## Interleukin-4 (Il4), Mus musculus

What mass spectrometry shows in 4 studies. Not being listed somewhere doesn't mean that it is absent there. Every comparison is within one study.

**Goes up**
• LPS and IL-4 (24 h) vs naive — CD19+ B cells sorted from lymph nodes of adult C57BL/6 mice — quantified only in LPS + IL-4 (n=3)
• FOXK1 overexpression vs empty vector, both activated with CD3/CD28 for 24 h — primary CD4+ T cells from mice transduced with a Foxk1 vector vs primary CD4+ T cells from mice transduced with an empty vector — 1.9-fold (n=4)
• FOXK1 overexpression vs empty vector, both activated with CD3/CD28 for 48 h — primary CD4+ T cells from mice transduced with a Foxk1 vector vs primary CD4+ T cells from mice transduced with an empty vector — 2.2-fold (n=4)
• CD3/CD28 activation for 24 h vs non-stimulated, empty vector — primary CD4+ T cells from mice transduced with an empty vector — quantified only in Control 24 h (n=4)
• CD3/CD28 activation for 48 h vs non-stimulated, empty vector — primary CD4+ T cells from mice transduced with an empty vector — quantified only in Control 48 h (n=4)
• IgE and IL-4 vs untreated — cultured primary mouse mast cells — quantified only in IgE + IL-4 (n=4)
• IL-4 and IL-33 vs untreated — cultured primary mouse mast cells — quantified only in IL-4 + IL-33 (n=4)
• IgE, IL-4 and IL-33 vs untreated — cultured primary mouse mast cells — quantified only in IgE + IL-4 + IL-33 (n=4)

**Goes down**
• cycloheximide vs none, during 4.5 h anti-CD3 restimulation, wild type — in vitro activated cytotoxic T lymphocytes from mouse, maintained in IL-2 — quantified only in WT TCR 4.5 h (n=4)